**Glycine max ALDH12A3, Aldedh domain-containing protein**

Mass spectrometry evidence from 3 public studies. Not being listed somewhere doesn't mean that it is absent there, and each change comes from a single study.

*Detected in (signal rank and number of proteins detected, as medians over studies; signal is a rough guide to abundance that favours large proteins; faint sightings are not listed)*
• root; no. 550 of 5500 (1 study)
• radicle; no. 720 of 3100 (1 study)
• leaf; no. 2800 of 7200 (1 study)